# Homo sapiens IFT74 – Intraflagellar transport protein 74 homolog [Q96LB3]

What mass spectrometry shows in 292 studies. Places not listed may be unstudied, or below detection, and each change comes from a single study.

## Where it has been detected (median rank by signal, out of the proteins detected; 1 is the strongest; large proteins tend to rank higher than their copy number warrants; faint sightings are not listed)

- soleus muscle — rank 200 of 5800 (1 study)
- testis — rank 730 of 5700 (1 study)
- small airway — rank 740 of 2600 (1 study)
- nasal epithelium ALI culture — rank 990 of 4300 (1 study)
- honeycomb cyst airway — rank 970 of 3500 (1 study)
- nasal epithelium ALI culture (Homo sapiens with Severe acute respiratory syndrome coronavirus 2) — rank 1100 of 4300 (1 study)
- iPSC-derived midbrain progenitor cells — rank 1400 of 6700 (1 study)
- A549-ACE2 cells — rank 1500 of 6300 (1 study)
- BT40 cells — rank 1300 of 4600 (1 study)
- embryoid bodies — rank 1900 of 7200 (1 study)
- bronchoalveolar lavage fluid — rank 1600 of 4600 (1 study)
- A549-ACE2 cells (Homo sapiens with Severe acute respiratory syndrome coronavirus 2) — rank 1900 of 6300 (1 study)
- BT-549 cells — rank 2100 of 7500 (1 study)
- lung microvascular endothelial cells — rank 1800 of 4600 (1 study)
- A549 cells (Homo sapiens with Simian adenovirus Y25 with Severe acute respiratory syndrome coronavirus 2) — rank 2100 of 6400 (1 study)
- HMC3 cells — rank 2400 of 8200 (1 study)
- 2-cell embryo — rank 2100 of 6100 (1 study)
- luminal progenitor cells — rank 2100 of 5800 (1 study)
- A375R cells — rank 2100 of 5600 (1 study)
- retinal pigment epithelium — rank 2400 of 7100 (1 study)
- foreskin fibroblasts — rank 2500 of 7200 (1 study)
- embryonic stem cells — rank 2900 of 9000 (3 studies, 2900 to 3700)
- germinal vesicle oocytes — rank 2400 of 6000 (1 study)
- LM2 cells — rank 2700 of 7400 (1 study)
- Hs 578T cells — rank 2400 of 5500 (1 study)
- A-498 cells — rank 2800 of 7400 (1 study)
- KBM-7 cells — rank 2800 of 7500 (1 study)
- iPSC-derived neural cells — rank 3000 of 8300 (1 study)
- placenta barrier model — rank 2800 of 7200 (1 study)
- blastocyst — rank 2500 of 5800 (1 study)
- urothelial cells (Homo sapiens with BK polyomavirus) — rank 2900 of 7500 (1 study)
- hTERT RPE-1 cells — rank 2900 of 7800 (2 studies, 2900 to 3000)
- ARPE-19 cells — rank 3000 of 8300 (1 study)
- A549-hACE2 cells — rank 2700 of 6700 (1 study)
- A549-hACE2 cells (Homo sapiens with Severe acute respiratory syndrome coronavirus 2) — rank 2800 of 6700 (1 study)
- cortical organoids — rank 2400 of 4800 (1 study)
- stem cell-derived islets — rank 2300 of 4700 (1 study)
- urothelial cells — rank 3000 of 7500 (1 study)
- A375 cells — rank 2800 of 6800 (7 studies, 2000 to 4900)
- sperm — rank 2400 of 5000 (4 studies, 2100 to 3200)
- SW620 cells — rank 3000 of 7900 (1 study)
- GP2d cells — rank 2800 of 6700 (1 study)
- mesenchymal stem cells — rank 3000 of 6900 (2 studies, 2900 to 3000)
- MD55A3 cells — rank 3100 of 7700 (1 study)
- cerebral organoids — rank 3000 of 6900 (2 studies, 2900 to 3100)
- 1321N1 cells — rank 3800 of 11000 (1 study)
- renal proximal tubular epithelial cells — rank 3200 of 7500 (1 study)
- renal proximal tubular epithelial cells (Homo sapiens with BK polyomavirus) — rank 3200 of 7500 (1 study)
- glioma stem cells — rank 3400 of 8500 (2 studies, 2200 to 4600)
- PANC-1 cells — rank 3500 of 8600 (1 study)
- GSC456 glioblastoma stem cells — rank 3200 of 7000 (1 study)
- A431 cells — rank 3400 of 7900 (1 study)
- Ewing sarcoma cells — rank 3300 of 7300 (1 study)
- LNCaP AI cells — rank 3200 of 6700 (1 study)
- HEK293T cells — rank 3300 of 7000 (22 studies, middle half 2500 to 4300)
- kidney tubular epithelial cells — rank 3800 of 9200 (1 study)
- iPSC-derived dopaminergic neurons — rank 3700 of 8800 (1 study)
- cultured breast cell line — rank 3300 of 6900 (1 study)
- A549 cells — rank 3400 of 7300 (17 studies, middle half 3000 to 4100)
- HEK293T cells (Homo sapiens with Severe acute respiratory syndrome coronavirus 2) — rank 2900 of 5200 (1 study)
- mammary xenograft tumor (Homo sapiens with Mus musculus) — rank 3600 of 8100 (1 study)
- LS1034 cells — rank 3600 of 7900 (1 study)
- HEK293A cells — rank 2700 of 4400 (1 study)
- A549 cells (Homo sapiens with Influenza A virus) — rank 3800 of 8800 (2 studies, 3600 to 3900)
- induced neurons — rank 3600 of 8000 (2 studies, 1600 to 5700)
- stem cell-derived cerebral organoids — rank 3000 of 5600 (1 study)
- iPSC-derived retinal pigment epithelium — rank 3500 of 7600 (1 study)
- U2OS cells — rank 3400 of 7000 (10 studies, middle half 3200 to 4000)
- iPSC-derived neuronal cells — rank 3600 of 7600 (1 study)
- Calu-3 cells (Homo sapiens with Severe acute respiratory syndrome coronavirus 2) — rank 3500 of 7400 (1 study)
- HT-29 cells — rank 3900 of 9100 (3 studies, 2200 to 4300)
- neural stem cells — rank 3800 of 8400 (2 studies, 3500 to 4100)
- THP-1 cells — rank 3200 of 5700 (2 studies, 2100 to 4200)
- bone marrow mesenchymal stem cells — rank 3500 of 7100 (1 study)
- COR-L24 cells — rank 3900 of 8500 (1 study)
- HFFF-TERT fibroblasts (Homo sapiens with Human betaherpesvirus 5) — rank 3500 of 7000 (2 studies, 3100 to 4000)
- osteoblasts — rank 3600 of 7100 (1 study)
- mesangial cells — rank 3600 of 6800 (1 study)
- HEK293 Flp-In cells — rank 4000 of 8400 (1 study)
- 22Rv1 cells — rank 3600 of 6600 (2 studies, 3000 to 4100)
- hESC-derived organoids — rank 3700 of 7200 (1 study)
- SNU-C5 cells (Homo sapiens with Escherichia coli) — rank 4200 of 9100 (1 study)
- MOLT-4 cells — rank 3400 of 6100 (1 study)
- iPSC-derived cardiomyocytes — rank 3500 of 6200 (3 studies, 3000 to 4800)
- CD34+ hematopoietic stem/progenitor cells — rank 3700 of 7000 (1 study)
- colorectal cancer organoids — rank 3500 of 6200 (1 study)
- prostate cancer cells — rank 4100 of 8400 (2 studies, 2500 to 5600)
- HaCaT cells (Homo sapiens with Human alphaherpesvirus 1) — rank 3400 of 5800 (1 study)
- MDA-MB-231 cells — rank 3700 of 6600 (9 studies, middle half 2300 to 4400)
- SNU-C5 cells — rank 4000 of 8000 (1 study)
- HFFF2 cells — rank 3700 of 6700 (1 study)
- Ishikawa cells — rank 3800 of 6800 (1 study)
- osteosarcoma cells — rank 3900 of 7100 (1 study)
- Ewing sarcoma xenograft tumors (Homo sapiens with Mus musculus) — rank 3400 of 5600 (1 study)
- SUM159PT cells — rank 3900 of 7200 (1 study)
- HAP1 cells — rank 3900 of 7200 (6 studies, 2500 to 4700)
- VCaP cells — rank 3700 of 6300 (2 studies, 3600 to 3700)
- SH-SY5Y cells — rank 4300 of 8600 (8 studies, middle half 3000 to 4600)
- BT-20 cells — rank 4200 of 8100 (1 study)
- tumor — rank 3700 of 6200 (1 study)
- DAOY cells — rank 3900 of 7000 (1 study)
- synovial membrane — rank 3900 of 7000 (1 study)
- DLD-1 cells — rank 4500 of 9300 (2 studies, 4100 to 5000)
- 1BR3-hTERT cells — rank 4000 of 7400 (1 study)
- NCI-H2030 cells — rank 4300 of 7900 (1 study)
- T-ALL cells — rank 4100 of 7500 (1 study)
- MDA-MB-468 cells — rank 4500 of 8800 (2 studies, 4400 to 4600)
- HaCaT cells — rank 4400 of 8400 (3 studies, 3400 to 5000)
- OVSAHO cells — rank 3400 of 5000 (1 study)
- MIA PaCa-2 cells — rank 3900 of 6500 (2 studies, 3800 to 4100)
- Mast97 cells — rank 4500 of 8700 (1 study)
- giant cell tumor of bone cells — rank 4100 of 7000 (1 study)
- telencephalic organoids — rank 3800 of 5900 (1 study)
- RKO cells — rank 4200 of 7100 (4 studies, 2900 to 5200)
- KURAMOCHI cells — rank 3500 of 5100 (1 study)
- OCI-Ly1 cells — rank 4400 of 7900 (1 study)
- HMy2.C1R cells — rank 4300 of 7700 (1 study)
- GAMG cells — rank 4100 of 7000 (2 studies, 4000 to 4300)
- HCT116 cells — rank 4400 of 7800 (9 studies, middle half 3900 to 5200)
- HEK293 cells — rank 4200 of 7200 (14 studies, middle half 3500 to 4800)
- neural progenitor cells — rank 4300 of 7500 (2 studies, 4200 to 4400)
- T-REx-293 cells — rank 4700 of 8900 (1 study)
- NB1 cells — rank 4600 of 8300 (2 studies, 4000 to 5200)
- MRC-5 cells — rank 3900 of 5900 (1 study)
- MRC-5 cells (Homo sapiens with Simian adenovirus Y25 with Severe acute respiratory syndrome coronavirus 2) — rank 3900 of 5900 (1 study)
- K562 cells — rank 4500 of 7600 (8 studies, middle half 3900 to 4900)
- LNCaP cells — rank 4100 of 6500 (4 studies, 4000 to 5400)
- iPSC-derived astrocytes (Homo sapiens with JC polyomavirus) — rank 4500 of 7600 (1 study)
- pancreatic cancer cells — rank 4300 of 7000 (2 studies, 3800 to 4800)
- induced pluripotent stem cells — rank 4600 of 7900 (8 studies, middle half 4000 to 4800)
- fibroblasts (Homo sapiens with Murine respirovirus) — rank 4400 of 7300 (1 study)
- medulloblastoma — rank 4700 of 8200 (1 study)
- K029A cells — rank 4200 of 6600 (1 study)
- medulloblastoma tumor — rank 4700 of 8300 (1 study)
- EA.hy926 cells — rank 4600 of 7900 (2 studies, 4400 to 4900)
- fibroblasts — rank 4500 of 7300 (1 study)
- JJN-3 cells — rank 4800 of 8400 (1 study)
- SK-MEL-28 cells — rank 5500 of 11000 (1 study)
- SW480 cells — rank 4800 of 8200 (4 studies, 3200 to 5100)
- mobilized peripheral blood CD34+ cells — rank 4800 of 8300 (1 study)
- TIG-3 cells — rank 4400 of 6700 (1 study)
- BLM cells — rank 4700 of 7700 (1 study)
- H1299 cells — rank 4700 of 7500 (2 studies, 3900 to 5400)
- U251 cells — rank 4400 of 6600 (2 studies, 3400 to 5300)
- prostate cancer organoids — rank 4500 of 7100 (1 study)
- MAST109 cells — rank 5000 of 8700 (1 study)
- cancer cell lines — rank 4600 of 7300 (1 study)
- KM12SM cells — rank 4400 of 6700 (1 study)
- HepG2 cells — rank 4300 of 6200 (3 studies, 1100 to 6400)
- MEL202 R625G-DEG cells — rank 4900 of 7900 (1 study)
- MCF-7 cells — rank 4800 of 7800 (10 studies, middle half 3700 to 5400)
- valve interstitial cells — rank 4800 of 7600 (1 study)
- Flp-In 293 cells — rank 4800 of 7700 (1 study)
- SK-MEL-147 cells — rank 4900 of 8000 (1 study)
- HFFF-TERT fibroblasts (Homo sapiens with human cytomegalovirus) — rank 4700 of 7300 (1 study)
- Merkel cell carcinoma xenograft tumor (Homo sapiens with Mus musculus) — rank 5700 of 11000 (1 study)
- LS180 cells — rank 5800 of 11000 (1 study)
- pericytes (Homo sapiens with Severe acute respiratory syndrome coronavirus 2) — rank 4500 of 6500 (1 study)
- AML cells — rank 4500 of 6600 (1 study)
- pericytes (Homo sapiens with Human immunodeficiency virus 1 with Severe acute respiratory syndrome coronavirus 2) — rank 4500 of 6500 (1 study)
- SK-N-BE(2) cells — rank 4600 of 6800 (2 studies, 4000 to 5100)
- KCNR cells — rank 5200 of 8700 (1 study)
- H441 cells — rank 4900 of 7700 (2 studies, 4500 to 5400)
- lentoid bodies — rank 5300 of 8700 (1 study)
- SW1990 cells — rank 4700 of 7000 (1 study)
- Huh7 cells — rank 5600 of 9800 (3 studies, 5100 to 6200)
- IMR-90 cells — rank 5200 of 8500 (1 study)
- glioblastoma cells — rank 5300 of 8700 (2 studies, 4400 to 6300)
- U-87 MG cells — rank 5100 of 7900 (2 studies, 4500 to 5700)
- SaOS-2 cells — rank 4800 of 7000 (1 study)
- PC-3 cells — rank 5200 of 8300 (2 studies, 4900 to 5600)
- NCI-H1975 cells — rank 5100 of 7900 (1 study)
- SK-MEL-2 cells — rank 5200 of 8000 (1 study)
- Flp-In T-REx 293 cells — rank 5400 of 8300 (1 study)
- NCI-H929 cells — rank 5500 of 8500 (1 study)
- HT-1080 cells — rank 5500 of 8500 (2 studies)
- D283 Med cells — rank 6000 of 9600 (1 study)
- PSN1 cells — rank 5800 of 8900 (1 study)
- ovarian tumor — rank 6000 of 8900 (1 study)
- SW1463 cells — rank 5900 of 8600 (1 study)
- colorectal tumor — rank 6400 of 10000 (1 study)
- lymphoma cell lines — rank 6300 of 9100 (1 study)
- NCI-H660 cells — rank 6500 of 9500 (1 study)

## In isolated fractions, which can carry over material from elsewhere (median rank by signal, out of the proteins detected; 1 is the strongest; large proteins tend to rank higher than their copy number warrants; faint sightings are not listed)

- ARPE-19 cells, extracellular vesicles — rank 210 of 1700 (1 study)
- amniotic fluid, extracellular vesicles — rank 290 of 1900 (1 study)

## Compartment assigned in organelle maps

- nucleus (UniProt gives cell projection and cilium) — U2OS cells, CFBE41o- cells
- centrosome — HEK293 cells

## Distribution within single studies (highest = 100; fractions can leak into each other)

- BT-549 cells 100, MCF7 cells 79, HCC70 cells 76, LCC2 cells 72, down to HCC1187 cells 44
- T47D cells 100, MDA-MB-157 cells 99, HCC1419 cells 73, CAL-51 cells 71, down to HCC38 cells 32
- BT-549 cells 100, MDA-MB-231 cells 90, HCC1937 cells 73, HCC2157 cells 67, down to SUM185PE cells 56
- HT-29 cells 100, induced pluripotent stem cells 69, RKO cells 44
- MOLT-14 cells 100, RPMI-8402 cells 79, MOLT-3 cells 76, MOLT-4 cells 76, down to NALL-1 cells 19
- COR-L24 cells 100, KYSE-270 cells 23, TT cells 13, SU.86.86 cells 5
- HLF cells 100, HLE cells 90, SNU-387 cells 85, SNU-182 cells 74, down to HepG2 cells 6
- A431 cells 100, NCI-H2030 cells 58, K562 cells 56, BLM cells 43, down to LPS141 cells 21
- PH5CM-LTb1 cells 100, HLF cells 80, PH5CH-LTm cells 75, HLE cells 72, down to HepG2 cells 5

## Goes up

- RTCB knockout vs non-targeting control, both pre-treated with interferon alpha — human A549 lung adenocarcinoma cells pre-treated with interferon alpha — quantified only in RTCB KO (n=4)
- EBV infection (2 days) vs uninfected — primary B cells isolated from human peripheral blood and cultured — 1.4x (n=3)
- EBV infection (4 days) vs uninfected — primary B cells isolated from human peripheral blood and cultured — 1.8x (n=3)
- EBV infection (7 days) vs uninfected — primary B cells isolated from human peripheral blood and cultured — 2x (n=3)
- EBV infection (14 days) vs uninfected — primary B cells isolated from human peripheral blood and cultured — 1.8x (n=3)
- EBV infection (28 days) vs uninfected — primary B cells isolated from human peripheral blood and cultured — 1.7x (n=3)
- Torin vs DMSO — cultured human cells (FamC set) — 1.3x (n=4)
- FBL knockdown vs scrambled control, 96 h — cultured human cells — 1.6x (n=3)
- embryoid bodies vs iPSCs — embryoid bodies differentiated from human hi12 iPSCs vs human hi12 induced pluripotent stem cells — 1.4x (n=3)
- iPSC 201B7 vs parental dermal fibroblasts — human induced pluripotent stem cells 201B7 vs human dermal fibroblasts HDF1388 in culture — 2.4x (n=3)
- chronic BRAF-inhibitor resistant vs parental, both DMSO-treated — human K029A melanoma cells — 2.7x (n=3)
- LNCaP prostate cancer cells vs benign RWPE-1 cells, both in MEM — human LNCaP prostate cancer cells vs human RWPE-1 benign prostate epithelial cells — 1.6x (n=3)
- STARD7 shRNA knockdown vs control shRNA — human MCF7 breast cancer cells — 1.6x (n=3)
- PC3 prostate cancer cells vs benign RWPE-1 cells, both in MEM — human PC3 prostate cancer cells vs human RWPE-1 benign prostate epithelial cells — 1.8x (n=3)
- day 8 vs day 0 of neuronal induction, 2D culture — human ReNcell neural stem cells differentiated into neurons — 1.3x (n=2)
- differentiated vs undifferentiated, wild type — human SH-SY5Y neuroblastoma cells — 2.4x (n=3)
- retinoic acid then retinoic acid plus TPA in 3% FBS for 6 days vs undifferentiated — human SH-SY5Y neuroblastoma cells — 1.6x (n=3)
- reconditioning with whole blood vs decellularized — tissue-engineered human veins — 2.5x (n=15)

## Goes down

- CR-1-31-B (10 nM, 36 h) vs DMSO — human A375 melanoma cells — 2x (n=4)
- CR-1-31-B (10 nM, 36 h) vs DMSO — BRAF-inhibitor-resistant human A375R melanoma cells selected with PLX4032 — 1.5x (n=4)
- term vs second trimester gestation — extracellular vesicles isolated from human amniotic fluid — 2x (n=6)
- STIL vs FOXJ1-negative epithelium — laser-microdissected epithelial cells from human fallopian tube lesions and high-grade serous carcinoma — 1.8x (n=8)
- p53 signature vs FOXJ1-negative epithelium — laser-microdissected epithelial cells from human fallopian tube lesions and high-grade serous carcinoma — 2x (n=5)
- invasive carcinoma vs FOXJ1-negative epithelium — laser-microdissected epithelial cells from human fallopian tube lesions and high-grade serous carcinoma — 2.4x (n=6)
- chloroquine vs untreated, both DDI2 knockout — human Hap1 cells — 1.3x (n=2)
- auxin-induced UPF1 depletion (24 h) vs DMSO — human HCT116 cells with auxin-inducible degron-tagged UPF1 — 1.6x (n=4)
- indisulam (24 h) vs DMSO — human HCT116 cells — 1.9x (n=6)
- chronic heat stress 39 °C for 4 days vs 37 °C, wild type — human HEK293T cells — 1.5x (n=3)
- simvastatin (25 µM, 48 h) vs vehicle control — human HepG2 cells — quantified only in control (n=3, technical repeats)
- induced hepatocytes vs iPSCs, both control — induced hepatocytes differentiated from human iPSCs in culture vs human induced pluripotent stem cells — quantified only in iPSC control (n=5)
- day 1 vs day 0 of neuronal differentiation — H9 human embryonic stem cells differentiating into induced neurons by NGN2 induction — 1.4x (n=2)
- day 60 vs day 5 of maturation, cTnC D65A mutant — human iPSC-derived cardiomyocytes — 6.9x (n=3)
- day 3 of neuronal differentiation vs undifferentiated iPSCs — human KOLF2.1J iPSCs differentiated into neurons in culture — 1.6x (n=5)
- day 4 of differentiation vs day 0 iPSCs — human Ff-I01 iPSCs differentiated into hepatocyte-like cells in 2D culture — 2.3x (n=2)
- day 7 of differentiation vs day 0 iPSCs — human Ff-I01 iPSCs differentiated into hepatocyte-like cells in 2D culture — 2.1x (n=3)
- day 9 of differentiation vs day 0 iPSCs — human Ff-I01 iPSCs differentiated into hepatocyte-like cells in 2D culture — 1.6x (n=3)
- day 11 of differentiation vs day 0 iPSCs — human Ff-I01 iPSCs differentiated into hepatocyte-like cells in 2D culture — 2.1x (n=3)
- day 13 of differentiation vs day 0 iPSCs — human Ff-I01 iPSCs differentiated into hepatocyte-like cells in 2D culture — 1.6x (n=3)
- 10 nM R1881 vs ethanol vehicle — human LNCaP cells grown in charcoal-stripped serum medium — 1.6x (n=3)
- tamoxifen-resistant (TAMR) vs parental, both serum-starved and unstimulated — human MCF7 breast cancer cells — 1.6x (n=3)
- WEHI-092 (10 µM, 24 h) vs DMSO — human MDA-MB-231 breast cancer cells — 1.5x (n=4)
- 3 nM carfilzomib (16 h) vs DMSO — human OPM2 multiple myeloma cells — 1.4x (n=3)
- PRLX-93936 (500 nM, 10 h) vs DMSO — human PANC-1 pancreatic cancer cells — 1.6x (n=3)
- day 59 duct-like organoids vs day 13 pancreatic progenitors — pancreatic cells differentiated in vitro from human embryonic stem cell line HUES8 — 1.4x (n=3)
- 5 uM brequinar (24 h) vs DMSO — human PaTu-8902 pancreatic cancer cells — 1.3x (n=3)
- 500 nM brequinar (7 days) vs DMSO — human PaTu-8902 pancreatic cancer cells — 1.4x (n=3)
- 5 uM brequinar (7 days) vs DMSO — human PaTu-8902 pancreatic cancer cells — 1.6x (n=3)
- 5 uM brequinar (24 h) vs DMSO — human PaTu-8988T pancreatic cancer cells — 1.5x (n=3)
- 10-fold excess cysteine vs complete medium (24 h) — human SKBR3 cells — 1.6x (n=3)
- hypoxia vs normoxia, both at pH 6.4 — human SW1222 colorectal cancer cells — 2.5x (n=3)
- acidic pH 6.4 vs pH 7.4, both in hypoxia — human SW1222 colorectal cancer cells — 2.3x (n=3)
- 100 mM ethanol for 48 h vs untreated — human VL-17A cells (HepG2 derivative overexpressing alcohol dehydrogenase and CYP2E1) — 1.6x (n=5)

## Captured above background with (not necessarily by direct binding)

- V5-CT45 pull-down vs V5 alone — anti-V5 pull-downs from human COV318 ovarian cancer cells — quantified only in COV318 V5-CT45 (n=3)
- BioID2-CRBN pull-down vs control — streptavidin pull-downs of biotinylated proteins from cultured human epithelial cells expressing BioID2 constructs — 3x (n=5)
- DHX15 pull-down vs control IgG — immunoprecipitates from cultured human cells carrying a control Renilla sgRNA — quantified only in DHX15 IP (n=3)
- RAF1 catalytic domain-TurboID vs GFP-TurboID, both in full medium — streptavidin pull-downs of biotinylated proteins from human cells with doxycycline-inducible TurboID fusions — 2x (n=3)
- RAF1 catalytic domain-TurboID vs GFP-TurboID, both amino acid starved for 30 min — streptavidin pull-downs of biotinylated proteins from human cells with doxycycline-inducible TurboID fusions — 2.4x (n=3)
- PARP10 pull-down vs control pull-down — His-PARP10 pull-downs from human HCT116 cell lysate — 2x (n=4)
- BioID2-CLUH vs GFP-BioID2 — streptavidin pull-downs of biotinylated proteins from human HCT116 cells — 56x (n=3)
- FAME immunoprecipitation vs negative control immunoprecipitation — immunoprecipitates from human HEK293 cells expressing mouse FAME — quantified only in FAME IP (n=6)
- TurboID-RNF10 (24 h) pull-down vs TurboID-eGFP (6 h induction) pull-down — streptavidin pull-downs of biotinylated proteins from human HEK293 Flp-In cells expressing TurboID-RNF10 vs streptavidin pull-downs of biotinylated proteins from human HEK293 Flp-In cells expressing TurboID-eGFP — 3x (n=3)
- BirA*-LSD1 pull-down vs BirA*-NLS — streptavidin pull-downs from human HEK293T cells transiently expressing BirA* fusion proteins — 18x (n=3)
- HDAC1-BirA* pull-down vs BirA*-NLS — streptavidin pull-downs from human HEK293T cells transiently expressing BirA* fusion proteins — 7.6x (n=3)
- BirA*-PHF21A pull-down vs BirA*-NLS — streptavidin pull-downs from human HEK293T cells transiently expressing BirA* fusion proteins — 13x (n=3)
- FLAG-TTC30A pull-down vs untagged Cas9 control pull-down — anti-FLAG pull-downs from human HEK293T cells — 410x (n=6)
- FLAG-TTC30B pull-down vs untagged Cas9 control pull-down — anti-FLAG pull-downs from human HEK293T cells — 94x (n=6)
- FLAG-TTC30A pull-down vs untagged control — anti-FLAG pull-downs from human HEK293T cells, serum starved for 16 h — 360x (n=6)
- FLAG-TTC30B pull-down vs untagged control — anti-FLAG pull-downs from human HEK293T cells, serum starved for 16 h — 86x (n=6)
- LCA5 pull-down vs RAF1 control pull-down, in Cas9 control cells — Strep/FLAG-tag pull-downs from human HEK293T cells — 250x (n=4)
- IFT88 pull-down vs RAF1 control pull-down, in Cas9 control cells — Strep/FLAG-tag pull-downs from human HEK293T cells — 56x (n=4); this study has 3 more such comparisons
- TRMT112-BirA* pull-down vs BirA* alone — BioID streptavidin pull-downs from human HEK293T cells — 3.6x (n=5)
- TRMT112-BirA* pull-down vs eGFP-BirA* — BioID streptavidin pull-downs from human HEK293T cells — 3.4x (n=5)
- TTC30A wild type pull-down vs RAF1 control pull-down — Strep-Tactin pull-downs from human HEK293T cells transiently transfected with Strep/FLAG-tagged bait — 120x (n=6)
- TTC30B wild type pull-down vs RAF1 control pull-down — Strep-Tactin pull-downs from human HEK293T cells transiently transfected with Strep/FLAG-tagged bait — 51x (n=6)
- TTC30A wild type pull-down vs control-transfected cells — Strep-Tactin pull-downs from human HEK293T cells — 420x (n=6)
- TTC30B wild type pull-down vs control-transfected cells — Strep-Tactin pull-downs from human HEK293T cells — 84x (n=6)
- BioID2-LRRK2 pull-down vs BioID2 tag alone — BioID2 streptavidin pull-downs from human HEK293T cells — 8.6x (n=9)
- V5-CT45 pull-down vs V5 alone — anti-V5 pull-downs from human OVCAR5 ovarian cancer cells — quantified only in OVCAR5 V5-CT45 (n=3)

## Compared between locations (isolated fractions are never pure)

- FOXJ1-positive vs FOXJ1-negative epithelium — laser-microdissected epithelial cells from human fallopian tube lesions and high-grade serous carcinoma — 2.7x higher (n=25)
- foreskin fibroblasts vs HS980 embryonic stem cells — Homo sapiens — 1.3x higher (n=3)
- HepG2 cells vs PH5CH hepatocytes — Homo sapiens — 6.1x lower (n=3)
- HT-29 cells vs iPSCs — Homo sapiens — 1.4x higher (n=3)
- RKO cells vs iPSCs — Homo sapiens — 1.6x lower (n=3)

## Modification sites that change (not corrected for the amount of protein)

- S300 phosphorylation (Q96LB3): DYRK1B-SFB overexpression (doxycycline, 36 h) vs DYRK1B control line — human RPE1 epithelial cells — 1.8x higher (n=2)